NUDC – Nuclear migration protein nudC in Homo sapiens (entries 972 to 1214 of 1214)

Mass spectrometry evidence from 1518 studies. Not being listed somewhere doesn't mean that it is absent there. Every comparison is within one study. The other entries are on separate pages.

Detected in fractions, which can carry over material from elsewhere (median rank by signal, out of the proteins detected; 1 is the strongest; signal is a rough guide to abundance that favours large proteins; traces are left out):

* cerebral cortex, synaptoneurosomes	rank 860 of 5400 (1 study)
* PC-3 cells, extracellular vesicles	rank 700 of 3600 (1 study)
* pancreatic stellate cells, culture medium	rank 540 of 2100 (1 study)
* rhabdomyosarcoma cells, membranes	rank 810 of 4500 (1 study)
* HT-29 cells, extracellular vesicles	rank 590 of 2300 (1 study)
* colorectal cancer organoids, culture medium	rank 740 of 3700 (1 study)
* hippocampus, lysis buffer extract	rank 810 of 4300 (1 study)
* Caco-2 cells, culture medium	rank 580 of 2200 (1 study)
* HEK293F cells, nucleus	rank 920 of 5100 (1 study)
* HEK293 cells, mitochondria	rank 1100 of 6900 (3 studies, 1000 to 1500)
* SW480 cells, extracellular vesicles	rank 580 of 2000 (1 study)
* BEAS-2B cells, nucleus	rank 790 of 3600 (1 study)
* THP-1 cells, culture medium	rank 590 of 2000 (1 study)
* umbilical vein endothelial cells, mitochondria	rank 720 of 2900 (1 study)
* HEK293T cells, microsomes	rank 1100 of 6400 (1 study)
* NBL-S cells, plasma membrane	rank 950 of 4800 (1 study)
* 16HBE14o- cells, microvesicles	rank 850 of 3800 (1 study)
* KE-37 cells, centrosomes	rank 760 of 3000 (1 study)
* fibroblasts, organelles (Homo sapiens with Murine respirovirus)	rank 1100 of 6700 (1 study)
* hippocampus, RIPA buffer extract	rank 900 of 4200 (1 study)
* vascular smooth muscle cells, extracellular vesicles	rank 870 of 3900 (1 study)
* iPSC-derived astrocytes, extracellular vesicles (Homo sapiens with JC polyomavirus)	rank 850 of 3600 (1 study)
* nasal epithelial cells, mucus	rank 890 of 4000 (1 study)
* angular gyrus, sarkosyl-insoluble fraction	rank 900 of 4000 (1 study)
* engineered vascular tissue, ECM-enriched extract (guanidine)	rank 1300 of 7800 (1 study)
* bronchial epithelial cells, mucus	rank 910 of 4000 (1 study)
* iPSC-derived astrocytes, extracellular vesicles	rank 870 of 3600 (1 study)
* U2OS cells, nucleus	rank 800 of 3100 (1 study)
* SH-SY5Y cells, plasma membrane	rank 1000 of 4600 (1 study)
* U2OS cells, mitochondria-enriched membranes	rank 920 of 3900 (1 study)
* fibroblasts, organelles	rank 1200 of 6700 (1 study)
* 16HBE14o- cells, microvesicles (Homo sapiens with Mycobacteroides abscessus)	rank 1000 of 4500 (1 study)
* SU-DHL-5 cells, chromatin	rank 910 of 3400 (1 study)
* kidney organoids, extracellular matrix	rank 940 of 3500 (1 study)
* NGP cells, plasma membrane	rank 1200 of 5500 (1 study)
* glioblastoma cells, mitochondria-associated membranes	rank 1400 of 7500 (1 study)
* A549 cells, late endosomes (Homo sapiens with Influenza A virus)	rank 1400 of 7200 (1 study)
* neuroblastoma xenograft, plasma membrane	rank 1100 of 4300 (1 study)
* retina, RIPA buffer extract	rank 1200 of 4600 (1 study)
* RPMI 8226 cells, cell surface	rank 1000 of 3400 (1 study)
* SK-N-AS cells, plasma membrane	rank 1200 of 4400 (1 study)
* MDA-MB-231 cells, nucleus	rank 1200 of 4600 (1 study)
* A549 cells, early endosomes (Homo sapiens with Influenza A virus)	rank 1600 of 7400 (1 study)
* fibroblasts, nucleus	rank 1900 of 6600 (1 study)
* fibroblasts, nucleus (Homo sapiens with Murine respirovirus)	rank 1900 of 6600 (1 study)

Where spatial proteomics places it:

* cytosol	U2OS cells, HFFF2 cells, HEK293 cells, THP-1 cells, iNeurons, HaCaT cells, CFBE41o- cells, A549 cells
* cytoplasm	MRC-5 cells, fibroblasts, HCT116 cells

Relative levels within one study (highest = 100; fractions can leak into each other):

* RKO cells 100, HT-29 cells 65, induced pluripotent stem cells 40
* HEL92.1.7 cells 100, UT-7 cells 87, U-937 cells 78, PL-21 cells 72, down to ML-2 cells 28
* Hs 766T cells 100, MIA PaCa-2 cells 71, AsPC-1 cells 68, PL45 cells 34
* 2102Ep cells 100, embryonic stem cells 67, foreskin fibroblasts 43
* fractions of trophectoderm stem cells: whole 100, extracellular vesicles 37
* HuH-6 cells 100, HLE cells 85, Huh7 cells 83, HepG2 cells 82, down to HuH-1 cells 45
* K562 cells 100, Jurkat cells 94, A431 cells 78, BLM cells 78, down to NCI-H1975 cells 41
* SW1990 cells 100, PANC-1 cells 90, MIA PaCa-2 cells 37, AsPC-1 cells 31, down to Panc 10.05 cells 22
* Huh-6 cells 100, HLE cells 85, Huh7 cells 82, HepG2 cells 82, down to PH5CM-LTb1 cells 35
* NCI-H23 cells culture medium 100, NCI-H1975 cells culture medium 51, NCI-H1437 cells culture medium 40
* PANC-1 cells 100, PANC-1 and stellate cell co-culture 88, pancreatic stellate cells 34
* PANC-1 cells 100, PANC-1 and stellate cell co-culture 78, pancreatic stellate cells 22
* JHOC-5 cells 100, ES-2 cells 100, SK-OV-3 cells 77, CaOV3 cells 76, down to NIH:OVCAR-3 cells 36
* bone marrow reticulocytes 100, reticulocytes 53
* fractions of neural stem cells: cytosol 100, whole 92, nucleus 23
* fractions of MDA-MB-231 cells: large extracellular vesicles 100, motile vesicles 45, blebbisomes 38, small extracellular vesicles 24

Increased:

* EBV infection (2 days) vs uninfected, in primary B cells isolated from human peripheral blood and cultured: 1.9-fold (n=3)
* EBV infection (4 days) vs uninfected, in primary B cells isolated from human peripheral blood and cultured: 2.3-fold (n=3)
* EBV infection (7 days) vs uninfected, in primary B cells isolated from human peripheral blood and cultured: 2.1-fold (n=3)
* EBV infection (14 days) vs uninfected, in primary B cells isolated from human peripheral blood and cultured: 1.7-fold (n=3)
* EBV infection (28 days) vs uninfected, in primary B cells isolated from human peripheral blood and cultured: 1.5-fold (n=3)
* activated platelet-rich plasma vs platelet-poor plasma, in blood plasma fractions of elderly patients after depletion of abundant proteins: 1.8-fold (n=32)
* triple-negative breast tumor vs matched adjacent non-tumor tissue, in surgically resected breast tissue from patients with triple-negative breast cancer: 1.6-fold (n=9)
* BT-549 triple-negative breast cancer cells vs non-tumorigenic MCF-10A cells, in human BT-549 breast cancer cells vs human MCF-10A breast epithelial cells: 1.7-fold (n=9)
* SARS-CoV-2 infection (24 h) vs mock, in human Calu-3 cells: 2-fold (n=3)
* 48 h after BCR stimulation vs before stimulation, in primary chronic lymphocytic leukemia B cells from peripheral blood of patients, cultured ex vivo: 2.1-fold (n=6)
* 96 h after BCR stimulation vs before stimulation, in primary chronic lymphocytic leukemia B cells from peripheral blood of patients, cultured ex vivo: 2.3-fold (n=6)
* 120 days of differentiation vs undifferentiated stem cells, in human neocortex-derived neuroepithelial stem cell cultures: 1.5-fold (n=2)
* CSC-enriched spheroids in serum-free 3D culture vs adherent parental cells in serum-containing medium, in human HCT116 colorectal cancer cells: 1.9-fold (n=3)
* hypoxia (1% O2, 1 week) vs normoxia (21% O2), in human HEK293 wild-type cells: 1.5-fold (n=3)
* MG132 vs DMSO in cysteine-free medium, in human HEK293T cells: 1.7-fold (n=4)
* HNF4A DNA-binding domain deletion vs wild type, at day 16, in immature hepatocytes (day 16 of differentiation) derived from human embryonic stem cells: 2.2-fold (n=4)
* serum-free substitute vs fetal bovine serum at seeding, 2 weeks culture, in 3D spheroids of primary human hepatocytes: 1.5-fold (n=4)
* SARS-CoV infection (48 h) vs mock, in human Huh7 hepatoma cells: 1.3-fold (n=3)
* ATP6V1E1 knockdown vs non-targeting control, in lysosomes isolated by Lyso-IP from human K562 CRISPRi cells (total lysosomal extract): 1.5-fold (n=3)
* hepatocellular carcinoma tumor vs matched adjacent non-tumor tissue, in liver tissue of hepatocellular carcinoma patients: 1.6-fold (n=8)
* CL1-5 cell line vs CL1-0 cell line, in membrane proteins from human lung adenocarcinoma cell lines: 2.4-fold (n=3)
* large cell neuroendocrine carcinoma vs adenocarcinoma, in early-stage non-small cell lung cancer tumours: 1.4-fold (n=10)
* classical Hodgkin lymphoma cells vs germinal centre B cells, in laser-microdissected cells from FFPE lymph node tissue of a patient with composite lymphoma: 2.1-fold (n=4, technical repeats)
* classical Hodgkin lymphoma cells vs small lymphocytic lymphoma cells, in laser-microdissected cells from FFPE lymph node tissue of a patient with composite lymphoma: 3.2-fold (n=4, technical repeats)
* stimulation (anti-CD3/CD28, IL-12, IL-18, 18 h) vs IL-2 only, in IL-2 expanded human MAIT cells isolated from blood and cultured: 1.5-fold (n=4)
* NPC1 knockout vs wild type, in human MNT-1 melanoma cells: 1.9-fold (n=3)
* neutrophils from G-CSF-treated donors vs healthy donors, in cytosol of neutrophils from human blood: 2.8-fold (n=3)
* 12 h after enzymatic dissociation vs undissociated monolayer, in human induced pluripotent stem cell-derived retinal pigment epithelium monolayers: 1.5-fold (n=3)
* 48 h after enzymatic dissociation vs undissociated monolayer, in human induced pluripotent stem cell-derived retinal pigment epithelium monolayers: 1.8-fold (n=3)
* U266 EVs vs MM.1s EVs, in extracellular vesicles from human U266 multiple myeloma cells vs extracellular vesicles from human MM.1s multiple myeloma cells: 3.4-fold (n=3)
* H2O2 (60 min) vs untreated, in chromatin fraction of human U2OS cells: 1.8-fold (n=4)
* etoposide-resistant WERI-ETOR vs parental WERI-RB1, in human WERI-RB1 retinoblastoma cells: 1.6-fold (n=5)

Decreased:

* 6 Gy irradiation (48 h) vs untreated, in PBRM1 knockout cells, in human 1BR3-hTERT immortalized fibroblasts: 1.5-fold (n=2)
* actinomycin D + nutlin-3a vs untreated, in human A549 lung carcinoma cells (lysate): 3-fold (n=3)
* adipogenic differentiation (14 days) vs undifferentiated, in human bone marrow-derived mesenchymal stromal cells expanded in culture: 3.4-fold (n=5)
* neurons vs neural progenitor cells, in cortical neurons differentiated from human induced pluripotent stem cells vs neural progenitor cells differentiated from human induced pluripotent stem cells: 1.7-fold (n=6)
* cortical organoids (IDMA medium) vs undifferentiated iPSCs, in 10-week cortical organoids differentiated from human induced pluripotent stem cells vs human induced pluripotent stem cells (UCLiOO017-A-1 line): 1.6-fold (n=3)
* cortical organoids (BrainPhys medium) vs undifferentiated iPSCs, in 10-week cortical organoids differentiated from human induced pluripotent stem cells vs human induced pluripotent stem cells (UCLiOO017-A-1 line): 1.8-fold (n=3)
* STM METTL3 inhibitor vs DMSO, in cultured human cells: 1.3-fold (n=4)
* conversion into adipocyte-like cells vs non-converted fibroblasts, in normal human dermal fibroblasts cultured in vitro: 2.7-fold (n=6)
* embryoid body differentiation vs undifferentiated stem cells, in embryoid bodies differentiated from human HS980 embryonic stem cells vs human HS980 embryonic stem cells: 1.4-fold (n=3)
* STIL vs FOXJ1-negative epithelium, in laser-microdissected epithelial cells from human fallopian tube lesions and high-grade serous carcinoma: 1.6-fold (n=8)
* invasive carcinoma vs FOXJ1-negative epithelium, in laser-microdissected epithelial cells from human fallopian tube lesions and high-grade serous carcinoma: 1.8-fold (n=6)
* YRDC knockdown vs control knockdown, both in high threonine medium, in human GSC456 glioblastoma stem cells: 1.4-fold (n=4)
* MRPS27 knockout vs wild type, in human HEK293 cells: 2.8-fold (n=4)
* FBXO31 D334N vs wild-type FBXO31, both induced with Shield-1 for 12 h, in FBXO31-knockout human HEK293T cells carrying Shield-1-inducible DD-FLAG-FBXO31: 1.3-fold (n=3)
* day 12 of hepatogenic differentiation vs day 0 undifferentiated, in human induced pluripotent stem cells undergoing hepatogenic differentiation: 3.2-fold (n=4)
* day 12 of HC3X differentiation vs day 0 undifferentiated, in human induced pluripotent stem cells undergoing hepatogenic differentiation: 3.5-fold (n=4)
* day 20 of HC3X differentiation vs day 0 undifferentiated, in human induced pluripotent stem cells undergoing hepatogenic differentiation: 4.7-fold (n=4)
* MG132 (from 2 h after infection) vs no MG132, in vaccinia virus infection at 12 h, in human HFFF-TERT fibroblasts: 1.3-fold (n=3)
* ATRA (10 µM, 72 h) vs no ATRA, wild type, in human HL-60 cells: 1.5-fold (n=2)
* sodium butyrate (0.5 mM, 5 days) vs undifferentiated, in human HL-60 clone 15 cells: 1.6-fold (n=4)
* induced hepatocytes vs iPSCs, both control, in induced hepatocytes differentiated from human iPSCs in culture vs human induced pluripotent stem cells: 2.4-fold (n=5)
* Ngn2-induced neurons (18 days) vs hiPSCs, in human hiPSC-derived Ngn2-induced neurons vs human hiPSCs: 3.5-fold (n=2)
* day 2 vs day 0 of neuronal differentiation, in H9 human embryonic stem cells differentiating into induced neurons by NGN2 induction: 1.4-fold (n=2)
* day 4 vs day 0 of neuronal differentiation, in H9 human embryonic stem cells differentiating into induced neurons by NGN2 induction: 1.8-fold (n=2)
* day 6 vs day 0 of neuronal differentiation, in H9 human embryonic stem cells differentiating into induced neurons by NGN2 induction: 1.9-fold (n=2)
* day 8 vs day 0 of neuronal differentiation, in H9 human embryonic stem cells differentiating into induced neurons by NGN2 induction: 1.5-fold (n=2); this study has 2 more such comparisons
* 9 days of differentiation vs undifferentiated iPSCs, in human iPSC-derived NGN2-induced glial-free excitatory neurons (igNeurons) differentiated from iPSCs: 2.3-fold (n=3)
* day 40 neurons vs undifferentiated iPSCs, in human iPSC-derived NGN2-induced glial-free excitatory neurons (igNeurons) differentiated from iPSCs: 2.2-fold (n=3)
* day 7 of neuronal induction vs undifferentiated iPSCs, in human iPSC-derived cells carrying doxycycline-inducible NGN2, cultured feeder-free: 2.2-fold (n=3)
* day 14 of neuronal induction vs undifferentiated iPSCs, in human iPSC-derived cells carrying doxycycline-inducible NGN2, cultured feeder-free: 2.3-fold (n=3)
* aneurysm tissue without thrombus vs control aorta, in infrarenal abdominal aorta tissue from human adults: 1.8-fold (n=5)
* day 60 vs day 5 of maturation, wild type, in human iPSC-derived cardiomyocytes: 2-fold (n=3)
* day 60 vs day 5 of maturation, cTnC D65A mutant, in human iPSC-derived cardiomyocytes: 7.1-fold (n=3)
* day 3 of neuronal differentiation vs undifferentiated iPSCs, in human KOLF2.1J iPSCs differentiated into neurons in culture: 1.7-fold (n=5)
* day 7 of neuronal differentiation vs undifferentiated iPSCs, in human KOLF2.1J iPSCs differentiated into neurons in culture: 2.1-fold (n=5)
* day 10 of neuronal differentiation vs undifferentiated iPSCs, in human KOLF2.1J iPSCs differentiated into neurons in culture: 1.7-fold (n=5)
* day 14 of neuronal differentiation vs undifferentiated iPSCs, in human KOLF2.1J iPSCs differentiated into neurons in culture: 1.5-fold (n=5)
* day 21 of neuronal differentiation vs undifferentiated iPSCs, in human KOLF2.1J iPSCs differentiated into neurons in culture: 1.9-fold (n=5)
* day 5 vs day 0 of doxycycline-induced NGN3 differentiation, in human NGN3-inducible iPSC-derived neurons (NGN3m line) differentiated in culture: 2.6-fold (n=3)
* day 5 vs day 3 of doxycycline-induced NGN3 differentiation, in human NGN3-inducible iPSC-derived neurons (NGN3m line) differentiated in culture: 2.3-fold (n=3)
* day 7 of differentiation vs day 0 iPSCs, in human Ff-I01 iPSCs differentiated into hepatocyte-like cells in 2D culture: 3-fold (n=3)
* day 9 of differentiation vs day 0 iPSCs, in human Ff-I01 iPSCs differentiated into hepatocyte-like cells in 2D culture: 2.7-fold (n=3)
* day 11 of differentiation vs day 0 iPSCs, in human Ff-I01 iPSCs differentiated into hepatocyte-like cells in 2D culture: 3.4-fold (n=3)
* day 13 of differentiation vs day 0 iPSCs, in human Ff-I01 iPSCs differentiated into hepatocyte-like cells in 2D culture: 4.4-fold (n=3); this study has 2 more such comparisons
* basal-out suspension culture vs Matrigel culture, both in differentiation medium for 6 days, in human jejunal enteroids derived from adult stem cells: 1.6-fold (n=4)
* apical-out suspension culture vs Matrigel culture, both in differentiation medium for 6 days, in human jejunal enteroids derived from adult stem cells: 2.9-fold (n=4)
* PMA vs untreated, in SNORD91A-inactivated cells, in human K562 cells with SNORD91A gene inactivated: 1.9-fold (n=4)
* imatinib-resistant ImR vs parental K562, both drug-free, in human K562 chronic myeloid leukemia cells and their imatinib-resistant derivative ImR: 1.4-fold (n=4)
* imatinib vs untreated in K562, in human K562 chronic myeloid leukemia cells and their imatinib-resistant derivative ImR: 1.5-fold (n=4)
* differentiation day 1 (24 h) vs proliferating myoblasts (day -1), in immortalized human KM155C25 skeletal muscle satellite cells: 1.4-fold (n=3)
* differentiation day 2 (48 h) vs proliferating myoblasts (day -1), in immortalized human KM155C25 skeletal muscle satellite cells: 1.4-fold (n=3)
* differentiation day 3 (72 h) vs proliferating myoblasts (day -1), in immortalized human KM155C25 skeletal muscle satellite cells: 1.3-fold (n=3)
* lymphocyte-rich hepatocellular carcinoma vs adjacent normal tissue, in formalin-fixed paraffin-embedded liver tissue from patients with hepatocellular carcinoma: 1.6-fold (n=13)
* day 15 of differentiation vs day 0, wild type, in human LUHMES cells differentiated towards neurons in culture: 2.3-fold (n=3)
* co-culture with neural progenitor cells vs spheroids alone, in human MCF-7 breast cancer cells FACS-sorted from 3D spheroids: 1.3-fold (n=4)
* palbociclib (7 days) vs DMSO, in serum-containing medium, in human MDA-MB-231 breast cancer cells: 1.8-fold (n=2)
* palbociclib (7 days) vs DMSO, serum-free medium for the last 24 h, in human MDA-MB-231 breast cancer cells: 1.6-fold (n=3)
* crenolanib plus HPI-1 combination vs DMSO control, in human MOLM-14 acute myeloid leukemia cells: 1.3-fold (n=3)
* ALKAL2 with lorlatinib vs ALKAL2 alone, 24 h, in human NB1 neuroblastoma cells: 1.3-fold (n=2)
* pancreatic ductal adenocarcinoma vs normal, in formalin-fixed paraffin-embedded pancreas tissue from people: 1.6-fold (n=9)
* 500 nM brequinar (7 days) vs DMSO, in human PaTu-8902 pancreatic cancer cells: 1.4-fold (n=3)
* long-term zinc treatment vs untreated, in human PC-3 prostate cancer cells: 1.6-fold (n=3)
* day 3 vs day 0 of neuronal induction, 2D culture, in human ReNcell neural stem cells differentiated into neurons: 1.6-fold (n=2)
* day 8 vs day 0 of neuronal induction, 2D culture, in human ReNcell neural stem cells differentiated into neurons: 1.5-fold (n=2)
* day 18 vs day 0 of neuronal induction, 2D culture, in human ReNcell neural stem cells differentiated into neurons: 1.6-fold (n=2)
* day 3 vs day 0 of neuronal induction, 3D culture, in human ReNcell neural stem cells differentiated into neurons: 1.5-fold (n=2); this study has 2 more such comparisons
* palbociclib 6 days vs 2 days, in human RPE1 cells arrested in G1 with palbociclib: 1.4-fold (n=3)
* differentiated vs undifferentiated, wild type, in human SH-SY5Y neuroblastoma cells: 1.6-fold (n=3)
* retinoic acid in 10% FBS for 6 days vs undifferentiated, in human SH-SY5Y neuroblastoma cells: 2-fold (n=3)
* retinoic acid then retinoic acid plus TPA in 10% FBS for 6 days vs undifferentiated, in human SH-SY5Y neuroblastoma cells: 1.6-fold (n=3)
* retinoic acid in 3% FBS for 6 days vs undifferentiated, in human SH-SY5Y neuroblastoma cells: 1.6-fold (n=3)
* differentiation for 10 days vs undifferentiated, wild type, in human SH-SY5Y neuroblastoma cells: 1.5-fold (n=3)
* FB23-2 (8 µM, 24 h) vs DMSO, in patient-derived SU-DIPGXIII diffuse midline glioma cells: 1.7-fold (n=3)
* PMA (24 h) vs untreated, in CAPN2 knockout cells, in human CAPN2-knockout THP-1 cells: 1.5-fold (n=4)
* PMA-differentiated M0 macrophages vs undifferentiated THP-1 monocytes, in PMA-differentiated human THP-1 macrophages vs human THP-1 cells: 2.8-fold (n=3)
* 2% DMSO vs N2B27 medium without DMSO, in human naive pluripotent stem cells differentiated in 2D culture toward trophectoderm: 1.5-fold
* TNF plus Smac mimetic plus IDN-6556 (7 h) vs untreated, in culture supernatant of human U937 cells: 1.5-fold (n=4)
* DON vs untreated, in human U937 promonocytic cells: 1.3-fold (n=3)
* TA shRNA knockdown vs no knockdown, both with doxycycline for 9 days, in human WaGa Merkel cell carcinoma cells: 1.7-fold (n=3)
* TA shRNA knockdown vs wild type (10 days), in human WaGa Merkel cell carcinoma cells: 1.8-fold (n=3)

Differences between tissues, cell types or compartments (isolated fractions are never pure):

* embryonal carcinoma cells vs foreskin fibroblasts, in Homo sapiens: 2.5-fold higher (n=3)
* density fraction 8 vs fraction 1, in extracellular vesicles isolated by density gradient from postmortem brain tissue of individuals with Alzheimer's disease: 2.4-fold lower (n=5)
* nucleus vs cytosol, resting cells, in Homo sapiens CD4+ T cells: 4.7-fold lower (n=3)
* membrane/organelle fraction vs cytosol, resting cells, in Homo sapiens CD4+ T cells: 3.4-fold lower (n=3)
* isolated cerebral vessels vs bulk cortical tissue, in cortical brain tissue of healthy adult humans: 3.4-fold lower (n=4)
* nucleus vs cytoplasm in mock-infected cells, in Homo sapiens cultured cells: 8.3-fold lower (n=4)
* cultured fibroblasts vs cultured keratinocytes, in Homo sapiens: 4.3-fold lower (n=5)
* supermeres vs extracellular vesicle pellet, 2D culture, in conditioned medium of human DiFi colorectal cancer cells: 5.6-fold higher (n=3)
* supermeres vs extracellular vesicle pellet, 3D culture, in conditioned medium of human DiFi colorectal cancer cells: 4.2-fold higher (n=3)
* embryonic stem cells vs foreskin fibroblasts, in Homo sapiens: 1.6-fold higher (n=3)
* FOXJ1-positive vs FOXJ1-negative epithelium, in laser-microdissected epithelial cells from human fallopian tube lesions and high-grade serous carcinoma: 2.2-fold higher (n=25)
* fibroblasts vs embryonic stem cells, in Homo sapiens: 1.8-fold lower (n=3)
* fibroblasts vs iPSCs, in Homo sapiens: 1.5-fold lower (n=3)
* nuclear vs cytoplasmic fraction, mock-infected, in Homo sapiens foreskin fibroblasts: 6.4-fold lower (n=3)
* HBMEC/ciB vs hCMEC/D3 plasma membrane, in Homo sapiens plasma membrane: 1.6-fold higher (n=3)
* HCT116 vs HCT15 cells, both with BSA vehicle, in Homo sapiens: 1.5-fold higher (n=6)
* nuclear fraction vs cytoplasmic fraction, in Homo sapiens HEK293F cells: 4.4-fold lower (n=4)
* microsomes vs cell lysate, in human HEK293T cells expressing cleavable epitope-tagged REEP5: 1.5-fold lower (n=3)
* microsomes vs cell lysate, in human HEK293T cells expressing cleavable epitope-tagged SEC61b: 1.6-fold lower (n=3)
* HLE cells vs PH5CH hepatocytes, in Homo sapiens: 1.6-fold higher (n=3)
* HT-29 cells vs iPSCs, in Homo sapiens: 1.6-fold higher (n=3)
* KURAMOCHI vs OVSAHO cells, in Homo sapiens: 1.5-fold higher (n=6)
* KURAMOCHI vs NIHOVCAR3 cells, in Homo sapiens: 1.7-fold higher (n=6)
* liver sinusoidal endothelial cells vs hepatocytes, in Homo sapiens: 2.5-fold higher (n=3)
* low-density vs normal-density neutrophils, both from G-CSF-treated donors, in Homo sapiens: 2.4-fold higher (n=6)
* MCF-7 vs HEK293 cells, in Homo sapiens: 2.2-fold lower (n=3)
* MoVes vs small EVs, in extracellular vesicles from human MDA-MB-231 breast cancer cells: 2-fold higher (n=3)
* nucleus vs whole cell input, in human neural stem cells: 3.7-fold lower (n=4)
* nucleus vs cytosol, in human neural stem cells: 4.4-fold lower (n=4)
* hSYN1::dTomato+ neurons vs SOX2::EGFP+ progenitors at day 40, in Homo sapiens: 1.3-fold lower (n=3)
* ductal organoids vs exocrine tissue, in Homo sapiens: 3.2-fold higher (n=2)
* PC3 vs 22RV1 cells, both vehicle controls in full medium, in Homo sapiens: 4.3-fold higher (n=2)
* RKO cells vs iPSCs, in Homo sapiens: 2.5-fold higher (n=3)
* SCC-25 cells vs HSC-6 cells, in Homo sapiens: 1.6-fold lower (n=3)
* small extracellular vesicles vs cell lysate, in human SW480 colorectal cancer cells: 2.4-fold lower (n=3)
* large extracellular vesicles vs cell lysate, in human SW480 colorectal cancer cells: 2-fold lower (n=3)
* small membrane-bound remnants vs cell lysate, in human SW480 colorectal cancer cells: 2.8-fold lower (n=3)
* small extracellular vesicles vs cell lysate, in human SW620 colorectal cancer cells: 2.5-fold lower (n=3)
* small membrane-bound remnants vs cell lysate, in human SW620 colorectal cancer cells: 1.7-fold lower (n=3)
* extracellular vesicles vs whole cell lysate, in Homo sapiens trophectoderm stem cells: 2.5-fold lower (n=6)

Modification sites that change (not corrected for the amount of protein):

* S136 phosphorylation (Q9Y266): 30 min anti-IgM stimulation vs unstimulated, both with DMSO solvent, in human BL-2 Burkitt lymphoma cells: 1.3-fold higher (n=2)
* S139 phosphorylation (Q9Y266): CT45 siRNA vs control siRNA, untreated, in human 59M ovarian cancer cells: 2.2-fold lower (n=4)
* S139 phosphorylation (Q9Y266): MRTX1257 (72 h) vs DMSO, in human NCI-H358 lung cancer cells: 1.4-fold lower (n=4)
* S139 phosphorylation (Q9Y266): monkeypox virus infection (24 h) vs mock, in human foreskin fibroblast HFF-1 cells: 1.8-fold higher (n=5)
* S139 phosphorylation (Q9Y266): cardiac progenitor cell EVs (30 min) vs PBS, in human HMEC-1 microvascular endothelial cells: 1.5-fold lower (n=3)
* S139 phosphorylation (Q9Y266): DYRK1B-SFB overexpression (doxycycline, 36 h) vs DYRK1B control line, in human RPE1 epithelial cells: 2.2-fold lower (n=2)
* S139 phosphorylation (Q9Y266): LB-100 (4 µM, 12 h) vs untreated, in human SW-480 colorectal adenocarcinoma cells: 1.7-fold higher (n=4)
* S139 phosphorylation (Q9Y266): MRTX1257 (72 h) vs DMSO, in human SW837 colorectal cancer cells: 1.4-fold lower (n=4)
* S260 phosphorylation (Q9Y266): vvDD-IL2 vaccinia virus infection vs mock, in human PANC-1 pancreatic carcinoma cells: 1.3-fold lower (n=4)
* S277 phosphorylation (Q9Y266): Salmonella infection (30 min) vs uninfected, in human HCT116 cells: 1.8-fold higher (n=3)
* S277 phosphorylation (Q9Y266): Salmonella infection (2 h) vs uninfected, in human HCT116 cells: 1.8-fold higher (n=3)
* S277 phosphorylation (Q9Y266): vvDD-IL2 vaccinia virus infection vs mock, in human PANC-1 pancreatic carcinoma cells: 2.9-fold higher (n=4)
* S281 phosphorylation (Q9Y266): vvDD-IL2 vaccinia virus infection vs mock, in human PANC-1 pancreatic carcinoma cells: 1.6-fold higher (n=4)
* S298 phosphorylation (Q9Y266): 10% serum (10 min) vs untreated, in human cardiac myocytes (HCM) in culture: 1.6-fold lower (n=4)
* S298 phosphorylation (Q9Y266): vvDD-IL2 vaccinia virus infection vs mock, in human PANC-1 pancreatic carcinoma cells: 1.3-fold higher (n=4)
* S97 phosphorylation (Q9Y266): vvDD-IL2 vaccinia virus infection vs mock, in human PANC-1 pancreatic carcinoma cells: 1.4-fold higher (n=4)
* S97 phosphorylation (Q9Y266): USP7 inhibitor (2 h) vs untreated, in human retinal pigment epithelial cells: 1.6-fold higher (n=3)
* S97 phosphorylation (Q9Y266): USP7 inhibitor (4 h) vs untreated, in human retinal pigment epithelial cells: 1.8-fold higher (n=2)
* T108 phosphorylation (Q9Y266): calcium ionophore-derived EVs (30 min) vs PBS, in human HMEC-1 microvascular endothelial cells: 2.6-fold lower (n=3)
* T108 phosphorylation (Q9Y266): activation for 6 h vs unstimulated, in human Jurkat T cells: 2.6-fold lower (n=3)
* T108 phosphorylation (Q9Y266): activation for 18 h vs unstimulated, in human Jurkat T cells: 2.1-fold lower (n=3)
* T108 phosphorylation (Q9Y266): USP7 inhibitor (2 h) vs untreated, in human retinal pigment epithelial cells: 1.5-fold higher (n=3)
* T108 phosphorylation (Q9Y266): USP7 inhibitor (4 h) vs untreated, in human retinal pigment epithelial cells: 1.7-fold higher (n=2)
* T145 phosphorylation (Q9Y266): monkeypox virus infection (24 h) vs mock, in human foreskin fibroblast HFF-1 cells: 2.2-fold higher (n=5)
* T145 phosphorylation (Q9Y266): activation for 6 h vs unstimulated, in human Jurkat T cells: 2.4-fold lower (n=3)
* T145 phosphorylation (Q9Y266): cisplatin for 24 h vs untreated, V5-CT45 cells, in human OVCAR5 ovarian cancer cells: 1.9-fold lower (n=4)
* T145 phosphorylation (Q9Y266): 8 days vs 0 min of differentiation, in human pluripotent stem cells differentiating into cerebral organoids: 1.3-fold lower (n=4)
* Y223 phosphorylation (Q9Y266): imatinib vs untreated in K562, in human K562 chronic myeloid leukemia cells and their imatinib-resistant derivative ImR: 2.1-fold lower (n=4)